ZMO0011 (RiboL-PSP-HEPN domain-containing protein) in Zymomonas mobilis

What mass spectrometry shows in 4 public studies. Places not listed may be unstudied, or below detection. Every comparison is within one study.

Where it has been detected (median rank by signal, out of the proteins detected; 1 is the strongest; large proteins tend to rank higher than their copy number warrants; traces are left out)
* cultured cells	#990 of 1600 (2 studies, 890 to 1100)

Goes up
* 25% hydrolysate vs minimal medium — Zymomonas mobilis ZM4 cultures grown anaerobically — 2.1-fold (n=3)
* 50% hydrolysate vs minimal medium — Zymomonas mobilis ZM4 cultures grown anaerobically — 1.9-fold (n=3)

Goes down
* cellobiose-adapted growth vs glucose growth — cell pellets of Zymomonas mobilis ZM4 expressing Caulobacter crescentus glycosyl hydrolase GH3 — 2-fold (n=3)
* aerobic vs anaerobic growth, rich medium, growth phase — Zymomonas mobilis ZM4 cells grown in rich medium with glucose — 1.7-fold (n=3)
* aerobic vs anaerobic growth, rich medium, stationary phase — Zymomonas mobilis ZM4 cells grown in rich medium with glucose — 2.9-fold (n=3)
* 0.15 M isobutanol vs untreated minimal medium — Zymomonas mobilis ZM4 cultures grown anaerobically — 2.3-fold (n=4)